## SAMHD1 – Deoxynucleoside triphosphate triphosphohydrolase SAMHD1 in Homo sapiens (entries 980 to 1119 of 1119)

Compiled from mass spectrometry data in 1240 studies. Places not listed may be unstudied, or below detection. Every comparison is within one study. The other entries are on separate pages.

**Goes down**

CPYPP (10 µM, 24 h) vs untreated — human MDA-MB-435 cells — 2-fold (n=2)
formalin-fixed paraffin-embedded vs fresh frozen preservation — WHO grade I meningioma tumour tissue from patients — 2.2-fold (n=8)
STAU1 knockdown vs control — human RD embryonal rhabdomyosarcoma cells — 2.6-fold (n=3)
KSFM vs MEM culture medium in RWPE-1 cells — human RWPE-1 benign prostate epithelial cells — 1.5-fold (n=3)
10 µM TBBPA vs DMSO (8 days) — in vitro differentiated human SGBS adipocytes — 1.5-fold (n=4)
periprosthetic joint infection vs non-infectious arthroplasty failure — sonicate fluid from arthroplasty components removed at revision surgery from people — 1.6-fold (n=24)
4 days vs 0 min of differentiation — human pluripotent stem cells differentiating into cerebral organoids — 1.6-fold (n=4)
8 days vs 0 min of differentiation — human pluripotent stem cells differentiating into cerebral organoids — 1.9-fold (n=4)
chronic vs acute stimulation at day 6 — in vitro stimulated primary human T cells — 6.3-fold (n=3)
chronic vs acute stimulation at day 8 — in vitro stimulated primary human T cells — 12-fold (n=3)
GPX1 shRNA knockdown vs non-targeting control shRNA — human T-5H-FC#1 myxoid liposarcoma model cells transduced with lentiviral shRNA, grown as adherent monolayer cultures — 3.2-fold (n=3)
PMA (24 h) vs untreated — human wild-type THP-1 cells — 2-fold (n=4)
TNF plus cycloheximide (4 h) vs before treatment — culture supernatant of human THP-1 cells — 2.2-fold (n=4)
TNF plus cycloheximide (24 h) vs before treatment — culture supernatant of human THP-1 cells — 4-fold (n=4)
32 °C vs 37 °C in non-silencing control cells — human U-2 OS osteosarcoma cells — 1.5-fold (n=4)
32 °C vs 37 °C in CPSF6 knockdown cells — human U-2 OS osteosarcoma cells — 1.7-fold (n=4)
oscillatory shear stress vs static — human umbilical vein endothelial cells (HUVEC) cultured under flow or static conditions — 1.6-fold (n=4)
TBXT-inhibiting DARPin D4 vs control DARPin E3_5, both with non-targeting sgRNA — human UM-Chor1 chordoma cells expressing Cas9 — 2.7-fold (n=3)
TBXT-inhibiting DARPin D4 vs control DARPin E3_5, both with IGFBP3 knockout — human UM-Chor1 chordoma cells expressing Cas9 — 2.1-fold (n=3)

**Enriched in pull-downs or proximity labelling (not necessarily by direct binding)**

FLAG-RSK3 pull-down vs empty FLAG vector pull-down — anti-FLAG pull-downs from human 293GP cells — quantified only in FLAG-RSK3 (n=3)
V5-SAMHD1 pull-down vs V5-EGFP pull-down, both after IFNα — anti-V5 pull-downs from human A549 cells expressing doxycycline-induced V5-tagged proteins — quantified only in SAMHD1 IFN (n=2)
FLAG-PLIN5 pull-down vs FLAG-β-Gal pull-down — anti-FLAG pull-downs from human AC16 cardiomyocytes — 2.9-fold (n=3)
FLAG-PLIN5(Δ461-463) pull-down vs FLAG-β-Gal pull-down — anti-FLAG pull-downs from human AC16 cardiomyocytes — 2-fold (n=3)
3xFLAG-AMBRA1 pull-down vs 3xFLAG alone — anti-FLAG pull-downs from human BT-12 atypical teratoid rhabdoid tumor cells — 3.4-fold (n=5)
3xFLAG-AMBRA1 pull-down vs 3xFLAG alone — anti-FLAG pull-downs from human BT-16 atypical teratoid rhabdoid tumor cells — 2.5-fold (n=5)
3xFLAG-AMBRA1 pull-down vs 3xFLAG alone, both with pevonedistat — anti-FLAG pull-downs from human CHLA-266 atypical teratoid rhabdoid tumor cells — 2.1-fold (n=5)
TCL1A antibody pull-down vs IgG isotype control — immunoprecipitates from human chronic lymphocytic leukemia cells vs immunoprecipitates from human B-cell lysates — 13-fold (n=3)
wild-type (0 h) CK1α pull-down vs CK1α knockout — anti-CK1α immunoprecipitates from human cultured cells — 3-fold (n=4)
wild-type (2 h) CK1α pull-down vs CK1α knockout — anti-CK1α immunoprecipitates from human cultured cells — 3.1-fold (n=4)
BirA-ADAR1 p110 vs BirA-GFP, both poly(I:C) treated — BioID proximity-labeling pull-downs from human Flp-In T-REx 293 cells — quantified only in p110 poly(I:C) (n=3)
SOX11 antibody pull-down vs IgG control — anti-SOX11 or IgG co-immunoprecipitations from formaldehyde-crosslinked human Granta-519 mantle cell lymphoma cells — quantified only in Granta SOX11 IP (n=3)
anti-p62 immunoprecipitation vs IgG control, trisomy 13 cells with DMSO — immunoprecipitates from human HCT116 colon carcinoma cells — quantified only in 13/3 p62 DMSO (n=4)
wild-type GCase pull-down vs empty vector control — anti-FLAG pull-downs from human Flp-In T-REx HEK293 cells inducibly expressing V5-FLAG-tagged GCase or empty vector — 4.5-fold (n=2)
E326K GCase pull-down vs empty vector control — anti-FLAG pull-downs from human Flp-In T-REx HEK293 cells inducibly expressing V5-FLAG-tagged GCase or empty vector — 4.7-fold (n=2)
L444P GCase pull-down vs empty vector control — anti-FLAG pull-downs from human Flp-In T-REx HEK293 cells inducibly expressing V5-FLAG-tagged GCase or empty vector — 4.9-fold (n=2)
FAME immunoprecipitation vs negative control immunoprecipitation — immunoprecipitates from human HEK293 cells expressing mouse FAME — 21-fold (n=6)
HA-CCDC127 pull-down vs mock, both in FAM136A knockout cells — anti-HA immunoprecipitates from human HEK293 Flp-In T-REx FAM136A knockout cells grown on glucose — quantified only in HA-CCDC127 (n=4)
BmTyr with Cu labeling vs untransfected — human HEK293T cells, nucleus proximity-labeling samples — quantified only in BmTyr Cu (n=3)
Halo-SAP25 del110-119 pull-down vs Halo alone — Halo-tag affinity purifications from transiently transfected human 293T cells — 45-fold (n=3)
Halo-SAP25 del21-40 pull-down vs Halo alone — Halo-tag affinity purifications from transiently transfected human 293T cells — 19-fold (n=3)
TwinStrep-AMPK alpha1 pull-down vs vector control pull-down — Strep affinity pull-downs from human HEK293T cells — 6.5-fold (n=3)
FAM134C homodimer pull-down vs Venus fragments alone — anti-GFP pull-downs from human HEK293T cells transiently expressing split-Venus fragments — 2.2-fold (n=3)
EGFP-SEPT6 with RID-CA pull-down vs empty vector control — anti-EGFP pull-downs from human HEK293T cells — 3.1-fold (n=3)
E6AP-Ub conjugate pull-down vs empty beads — Strep-Tactin XT pull-downs from human HEK293T cell lysate — quantified only in E6AP-Ub bait (n=3)
E6AP-Ub conjugate pull-down vs ubiquitin bait pull-down — Strep-Tactin XT pull-downs from human HEK293T cell lysate — quantified only in E6AP-Ub bait (n=3)
APEX2-lamin A fusion vs free APEX2 — streptavidin pull-downs of biotinylated proteins from live human HEK293T cells expressing APEX2 constructs — 2.1-fold (n=4)
NUDT5-3xFlag pull-down vs untagged control pull-down — anti-FLAG pull-downs from human HEK293T cells — 2.3-fold (n=3, technical repeats)
NUDT5 Y74F-3xFlag pull-down vs untagged control pull-down — anti-FLAG pull-downs from human HEK293T cells — 4.5-fold (n=3, technical repeats)
single-stranded DNA oligomer 035 pull-down vs beads only — lysates of interferon-treated, differentiated HBV-replicating HepG2H1.3 cells, pulled down with streptavidin beads — 3.9-fold (n=4)
SOX11 antibody pull-down vs IgG control — anti-SOX11 or IgG co-immunoprecipitations from formaldehyde-crosslinked human JeKo-1 mantle cell lymphoma cells — quantified only in JeKo-1 SOX11 IP (n=3)
probe-labelled vs no-probe control, in normal tumor-adjacent tissue — normal tumor-adjacent lung tissue of non-small cell lung cancer patients — 4.3-fold (n=10)
TurboID-TRIM52 pull-down vs TurboID-EGFP pull-down, both with epoxomicin — streptavidin pull-downs of biotinylated proteins from human RKO cells expressing TurboID-TRIM52 vs streptavidin pull-downs of biotinylated proteins from human RKO cells expressing TurboID-EGFP — 3.5-fold (n=3)
HA-FLAG-CCNF pull-down vs HA-FLAG-TBC1D7 pull-down — anti-HA pull-downs from human SH-SY5Y cells stably expressing HA-FLAG-tagged proteins — 6.4-fold (n=3)
anti-TBC1D4 pull-down (basal) vs control IgG — anti-TBC1D4 immunoprecipitates from human skeletal muscle — quantified only in Basal (n=4)
anti-TBC1D4 pull-down (insulin-stimulated) vs control IgG — anti-TBC1D4 immunoprecipitates from human skeletal muscle — quantified only in Insulin (n=4)
FLAG-KAT8 pull-down vs parental cells without tag — anti-FLAG pull-downs from human THP1 cells — 2.6-fold (n=4)
CDK11 pull-down vs rabbit IgG, DMSO-treated cells — pull-downs from nuclear and chromatin lysates of human THP-1 cells — 5.1-fold (n=3)
CDK11 pull-down vs rabbit IgG, OTS964-treated cells — pull-downs from nuclear and chromatin lysates of human THP-1 cells — 4.4-fold (n=3)
TurboID-TAp53β pull-down vs TurboID alone — streptavidin pull-downs from human U2OS Flp-In T-REx cells expressing TurboID fusions, induced with tetracycline for 24 h — quantified only in TAp53β (n=3)
TurboID-Δ40p53α pull-down vs TurboID alone — streptavidin pull-downs from human U2OS Flp-In T-REx cells expressing TurboID fusions, induced with tetracycline for 24 h — quantified only in Δ40p53α (n=3)
surface-biotinylated capture vs control capture, normoxia — streptavidin pull-downs from human U87MG glioma cells — 5.5-fold (n=3)
endocytosed biotinylated capture vs control capture, normoxia — streptavidin pull-downs from human U87MG glioma cells — 3.4-fold (n=3)
SUMO2/3 pull-down vs IgG control pull-down, vehicle-treated — RIME chromatin pull-downs from human VCaP cells — 16-fold (n=3)

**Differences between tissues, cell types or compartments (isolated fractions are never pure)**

embryonal carcinoma cells vs foreskin fibroblasts — Homo sapiens — 1.6-fold higher (n=3)
primary adipocytes vs stromal vascular fraction — Homo sapiens — 21-fold lower (n=7)
immune-enriched vs tumor-enriched cellular neighborhood — archival FFPE triple-negative breast cancer tissue, laser-microdissected cellular neighborhoods — 3.2-fold higher (n=4)
CD8+ T cells vs B cells — Homo sapiens — 11-fold higher (n=4)
cortical plate vs ventricular zone — microdissected layers of human developing neocortex — 2.3-fold higher (n=4, technical repeats)
nucleus vs cytoplasm in mock-infected cells — Homo sapiens cultured cells — 7.9-fold lower (n=4)
embryonic stem cells vs foreskin fibroblasts — Homo sapiens — 2-fold higher (n=3)
FOXJ1-positive vs FOXJ1-negative epithelium — laser-microdissected epithelial cells from human fallopian tube lesions and high-grade serous carcinoma — 4.8-fold higher (n=25)
fibroblasts vs iPSCs — Homo sapiens — 1.4-fold lower (n=3)
foreskin fibroblasts vs H9 embryonic stem cells — Homo sapiens — 1.3-fold lower (n=3)
foreskin fibroblasts vs HS980 embryonic stem cells — Homo sapiens — 1.7-fold lower (n=3)
tumor cell regions vs cancer-associated fibroblast regions — Homo sapiens — 1.8-fold lower (n=3)
plasma membrane vs crude membrane in hCMEC/D3 cells — Homo sapiens hCMEC/D3 cells — 1.7-fold lower (n=3)
immortalized HCMEC/D3 cells vs primary HBMVEC — Homo sapiens — 1.9-fold higher (n=3)
nuclear fraction vs cytoplasmic fraction — Homo sapiens HEK293F cells — 1.7-fold lower (n=4)
microsomes vs cell lysate — human HEK293T cells expressing cleavable epitope-tagged REEP5 — 1.6-fold lower (n=3)
microsomes vs cell lysate — human HEK293T cells expressing cleavable epitope-tagged SEC61b — 1.7-fold lower (n=3)
HepG2 cells vs PH5CH hepatocytes — Homo sapiens — 1.7-fold higher (n=3)
HUVECs vs iPSCs — Homo sapiens — 6.8-fold higher (n=3)
KURAMOCHI vs OVSAHO cells — Homo sapiens — 1.6-fold lower (n=6)
KURAMOCHI vs NIHOVCAR3 cells — Homo sapiens — 3.1-fold higher (n=6)
KURAMOCHI vs CAOV3 cells — Homo sapiens — 3.1-fold higher (n=6)
low-density vs normal-density neutrophils, both from G-CSF-treated donors — Homo sapiens — 2-fold higher (n=6)
blood vessels vs alveoli — laser-microdissected formalin-fixed paraffin-embedded lung sections from people with idiopathic pulmonary fibrosis — 1.9-fold lower (n=3)
MoVes vs small EVs — extracellular vesicles from human MDA-MB-231 breast cancer cells — 5.4-fold lower (n=3)
nucleus vs whole cell input — human neural stem cells — 3.2-fold lower (n=4)
nucleus vs cytosol — human neural stem cells — 4.4-fold lower (n=4)
hSYN1::dTomato+ neurons vs SOX2::EGFP+ progenitors at day 60 — Homo sapiens — 1.5-fold higher (n=3)
ductal organoids vs exocrine tissue — Homo sapiens — 7-fold lower (n=2)
islets vs exocrine tissue, non-pregnant — Homo sapiens — 2.6-fold lower (n=6)
stroma vs tumor epithelium — Homo sapiens — 2.3-fold higher (n=15)
RS4;11 B-ALL cells vs EBV B lymphoblastoid cells — Homo sapiens cell surface — 180-fold lower (n=3)
subacromial bursa vs supraspinatus tendon — Homo sapiens — 3.1-fold higher (n=7)
fibroblast-like synoviocytes vs mesenchymal stromal cells — Homo sapiens — 8.3-fold higher (n=5)
whole adipose tissue vs stromal vascular fraction — Homo sapiens — 4.3-fold lower (n=7)

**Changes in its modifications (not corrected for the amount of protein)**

K11 acetylation (Q9Y3Z3): MS-275 (3 µM, 6 h) vs untreated — human HAP1 cells — 1.5-fold higher (n=3)
K11 acetylation (Q9Y3Z3): MS-275 (3 µM, 24 h) vs untreated — human HAP1 cells — 2.7-fold higher (n=3)
K11 acetylation (Q9Y3Z3): HDAC3 knockout with catalytically inactive HDAC3 vs wild type — human HAP1 cells — 1.5-fold lower (n=3)
K455 acetylation (Q9Y3Z3): HDAC3 knockout with catalytically inactive HDAC3 vs wild type — human HAP1 cells — 1.5-fold lower (n=3)
K66 ubiquitylation (GlyGly on lysine) (Q9Y3Z3): atrial fibrillation vs sinus rhythm — left atrial appendage tissue of patients undergoing cardiac valve surgery — 1.5-fold lower (n=3)
S10 phosphorylation (Q9Y3Z3): USP7 inhibitor (4 h) vs untreated — human retinal pigment epithelial cells — 1.6-fold higher (n=2)
S10 phosphorylation (Q9Y3Z3): okadaic acid vs untreated — human retinal pigment epithelial cells — 3.6-fold higher (n=3)
S18 phosphorylation (Q9Y3Z3): MRTX1257 (24 h) vs DMSO — human NCI-H358 lung cancer cells — 1.5-fold higher (n=4)
S18 phosphorylation (Q9Y3Z3): MRTX1257 (24 h) vs DMSO — human MIA PaCa-2 pancreatic cancer cells — 1.8-fold higher (n=4)
S18 phosphorylation (Q9Y3Z3): 2 µM rosiglitazone vs solvent control — differentiated human SGBS adipocytes at day 12 — 2.8-fold higher (n=4)
S18 phosphorylation (Q9Y3Z3): differentiated adipocytes (solvent) vs preadipocytes — differentiated human SGBS adipocytes at day 12 vs human SGBS preadipocytes — 57-fold higher (n=4)
S18 phosphorylation (Q9Y3Z3): MRTX1257 (24 h) vs DMSO — human SW837 colorectal cancer cells — 2-fold higher (n=4)
S18 phosphorylation (Q9Y3Z3): MRTX1257 (72 h) vs DMSO — human SW837 colorectal cancer cells — 2.5-fold higher (n=4)
S278 phosphorylation (Q9Y3Z3): MRTX1257 (24 h) vs DMSO — human MIA PaCa-2 pancreatic cancer cells — 1.5-fold higher (n=4)
S33 phosphorylation (Q9Y3Z3): MRTX1257 (24 h) vs DMSO — human NCI-H358 lung cancer cells — 1.5-fold higher (n=4)
S33 phosphorylation (Q9Y3Z3): calcium ionophore-derived EVs (30 min) vs PBS — human HMEC-1 microvascular endothelial cells — 1.8-fold lower (n=3)
S33 phosphorylation (Q9Y3Z3): MRTX1257 (24 h) vs DMSO — human MIA PaCa-2 pancreatic cancer cells — 1.3-fold higher (n=4)
S33 phosphorylation (Q9Y3Z3): okadaic acid vs untreated — human retinal pigment epithelial cells — 2.5-fold lower (n=3)
S33 phosphorylation (Q9Y3Z3): DYRK1A(WT)-SFB overexpression vs parental — human RPE-1 retinal pigment epithelial cells — 1.8-fold lower (n=4)
S33 phosphorylation (Q9Y3Z3): kinase-dead DYRK1A(K188R)-SFB vs wild-type DYRK1A-SFB overexpression — human RPE-1 retinal pigment epithelial cells — 1.6-fold higher (n=4)
S33 phosphorylation (Q9Y3Z3): 2 µM rosiglitazone vs solvent control — differentiated human SGBS adipocytes at day 12 — 2.2-fold lower (n=4)
S33 phosphorylation (Q9Y3Z3): differentiated adipocytes (solvent) vs preadipocytes — differentiated human SGBS adipocytes at day 12 vs human SGBS preadipocytes — 5.5-fold higher (n=4)
S33 phosphorylation (Q9Y3Z3): 8 days vs 0 min of differentiation — human pluripotent stem cells differentiating into cerebral organoids — 1.5-fold lower (n=4)
S6 phosphorylation (Q9Y3Z3): USP7 inhibitor (2 h) vs untreated — human retinal pigment epithelial cells — 1.4-fold higher (n=3)
S6 phosphorylation (Q9Y3Z3): USP7 inhibitor (4 h) vs untreated — human retinal pigment epithelial cells — 1.6-fold higher (n=2)
S6 phosphorylation (Q9Y3Z3): okadaic acid vs untreated — human retinal pigment epithelial cells — 3.4-fold higher (n=3)
T21 phosphorylation (Q9Y3Z3): hypoxia and glucose deprivation vs normoxia and glucose-replete — human 5637 bladder cancer cells — 2.8-fold lower (n=3)
T21 phosphorylation (Q9Y3Z3): MRTX1257 (24 h) vs DMSO — human MIA PaCa-2 pancreatic cancer cells — 1.8-fold higher (n=4)
T21 phosphorylation (Q9Y3Z3): 2 µM rosiglitazone vs solvent control — differentiated human SGBS adipocytes at day 12 — 5.2-fold lower (n=4)
T21 phosphorylation (Q9Y3Z3): differentiated adipocytes (solvent) vs preadipocytes — differentiated human SGBS adipocytes at day 12 vs human SGBS preadipocytes — quantified only in solvent (n=4)
T21 phosphorylation (Q9Y3Z3): MRTX1257 (24 h) vs DMSO — human SW837 colorectal cancer cells — 1.6-fold higher (n=4)
T21 phosphorylation (Q9Y3Z3): MRTX1257 (72 h) vs DMSO — human SW837 colorectal cancer cells — 2.4-fold higher (n=4)
T592 phosphorylation (Q9Y3Z3): MRTX1257 (24 h) vs DMSO — human NCI-H358 lung cancer cells — 2.5-fold lower (n=4)
T592 phosphorylation (Q9Y3Z3): Salmonella infection (30 min) vs uninfected — human HCT116 cells — 1.7-fold lower (n=3)
T592 phosphorylation (Q9Y3Z3): long-term oestrogen deprivation (LTED) vs estradiol-supplemented wild type — human MCF7 breast cancer cells — 7.9-fold lower (n=3)
T592 phosphorylation (Q9Y3Z3): MRTX1257 (24 h) vs DMSO — human MIA PaCa-2 pancreatic cancer cells — 2.5-fold lower (n=4)
T592 phosphorylation (Q9Y3Z3): 18 nM carfilzomib (24 h) vs DMSO — human MM.1S multiple myeloma cells — 7.6-fold lower (n=3)
T592 phosphorylation (Q9Y3Z3): copanlisib plus subasumstat (24 h) vs vehicle control (24 h) — human pancreatic ductal adenocarcinoma cells — 1.8-fold lower (n=3)
T592 phosphorylation (Q9Y3Z3): DYRK1A(WT)-SFB overexpression vs parental — human RPE-1 retinal pigment epithelial cells — 3.3-fold lower (n=4)
T592 phosphorylation (Q9Y3Z3): kinase-dead DYRK1A(K188R)-SFB vs wild-type DYRK1A-SFB overexpression — human RPE-1 retinal pigment epithelial cells — 4.2-fold higher (n=4)
T592 phosphorylation (Q9Y3Z3): 4 days vs 0 min of differentiation — human pluripotent stem cells differentiating into cerebral organoids — 2.2-fold lower (n=4)
T592 phosphorylation (Q9Y3Z3): 8 days vs 0 min of differentiation — human pluripotent stem cells differentiating into cerebral organoids — 2.7-fold lower (n=4)